**rpl2502 (Large ribosomal subunit protein uL23B), Schizosaccharomyces pombe**

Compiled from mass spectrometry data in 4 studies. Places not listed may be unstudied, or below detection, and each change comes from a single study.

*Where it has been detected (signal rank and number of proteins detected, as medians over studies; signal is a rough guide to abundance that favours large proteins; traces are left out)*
• cultured cells	#180 of 2400 (3 studies, 130 to 840)

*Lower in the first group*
• fission yeast p41-nmt1:slp1 cells grown in EMM; thiamine (4 h, slp1 repression) vs 0 h: 2.1× (n=4)
• fission yeast p41-nmt1:slp1 cells grown in EMM; thiamine (6 h, slp1 repression) vs 0 h: 2.1× (n=4)
• Schizosaccharomyces pombe whole-cell lysates; phosphate-free medium for 8 h vs before starvation: 2.7×
• Schizosaccharomyces pombe whole-cell lysates; phosphate-free medium for 12 h vs before starvation: 3×
• Schizosaccharomyces pombe whole-cell lysates; phosphate-free medium for 24 h vs before starvation: 3.9×